**Plasma bile acids in Dp16 mice on a high-fat versus a low-fat diet**

Dp16 mice carry a duplicated segment of mouse chromosome 16 that corresponds to part of human chromosome 21 and serve as a model of Down syndrome. Male and female Dp16 mice ate either a high-fat diet (60% of calories from fat) or a low-fat control diet (6%) for 8 weeks from 28 days of age. Plasma bile acids were measured by targeted LC-MS.

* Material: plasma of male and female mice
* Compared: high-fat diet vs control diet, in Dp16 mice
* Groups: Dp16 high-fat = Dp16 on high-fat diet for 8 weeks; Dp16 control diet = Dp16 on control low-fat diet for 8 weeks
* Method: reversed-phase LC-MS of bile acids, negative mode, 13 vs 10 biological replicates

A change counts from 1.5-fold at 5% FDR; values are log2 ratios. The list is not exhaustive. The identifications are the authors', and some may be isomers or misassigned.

Of 16 compounds tested, 12 were higher and none lower in “Dp16 high-fat” than in “Dp16 control diet”.

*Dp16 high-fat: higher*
Taurocholic acid: +4.3, 11/13 agree; Taurodeoxycholic acid: +4.0, 13/13 agree; Tauromuricholic acid: +4.0, 11/13 agree; Taurolithocholic acid: +3.7, 13/13 agree; Taurochenodeoxycholic acid: +3.5, 12/13 agree; Tauroursodeoxycholic acid: +3.3, 11/13 agree; Glycocholic acid: +3.3, 12/13 agree; Ursodeoxycholic acid: +2.9, 12/13 agree; Deoxycholic acid: +2.9, 12/13 agree; Lithocholic acid: +2.3, 11/12 agree; Glycodeoxycholic acid: +2.1, 10/11 agree; Glycoursodeoxycholic acid: +2.0, 10/11 agree.

The taurine-conjugated bile acids rose most strongly, roughly 10- to 20-fold. Secondary bile acids such as deoxycholic and lithocholic acid, and some glycine conjugates, also increased. The response was uneven between animals: a few high-fat-fed Dp16 mice showed little rise, and a few control-diet mice of either genotype had high levels, as expected for a class of metabolites that fluctuates with feeding.